# sarcoglycan, epsilon (SGCE), Equus caballus

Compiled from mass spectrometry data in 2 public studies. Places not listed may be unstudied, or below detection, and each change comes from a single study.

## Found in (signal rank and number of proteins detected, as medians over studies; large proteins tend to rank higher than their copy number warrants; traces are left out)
- deep digital flexor tendon: no. 1900 of 3900 (1 study)
- common digital extensor tendon: no. 2100 of 3800 (1 study)
- right atrium: no. 2400 of 4800 (1 study)
- superficial digital flexor tendon: no. 2300 of 4600 (1 study)
- right ventricle: no. 2500 of 4600 (1 study)
- left atrium: no. 2600 of 4500 (1 study)
- left ventricle: no. 2800 of 4500 (1 study)